## Tim-3 (HAVCR2) interactome in unstimulated primary mouse CD4+ T cells: Strep-tagged bait vs untagged control

Expanded CD4+ effector T cells from mice carrying a One-Strep tag on the C-terminus of endogenous Tim-3 (HAVCR2), a coinhibitory receptor found on exhausted T cells, were lysed without stimulation. Tim-3 and its bound proteins were captured on Strep-Tactin beads and eluted with biotin. The same procedure applied to cells from wild-type mice, whose Tim-3 carries no tag, shows which proteins stick to the beads nonspecifically.

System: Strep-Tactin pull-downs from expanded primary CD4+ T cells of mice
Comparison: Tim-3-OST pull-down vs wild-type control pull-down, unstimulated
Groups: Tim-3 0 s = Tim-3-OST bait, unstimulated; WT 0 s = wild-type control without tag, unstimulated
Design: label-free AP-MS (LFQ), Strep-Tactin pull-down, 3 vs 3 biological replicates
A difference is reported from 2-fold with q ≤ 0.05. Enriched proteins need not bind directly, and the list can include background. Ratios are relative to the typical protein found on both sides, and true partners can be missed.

Of 772 proteins compared, 1 was enriched.

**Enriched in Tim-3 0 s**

| gene name | accession | description | fold |
| --- | --- | --- | --- |
| Havcr2 | Q8VIM0 | Hepatitis A virus cellular receptor 2 homolog | 1100× |

The bait itself is strongly enriched over the untagged control in resting cells.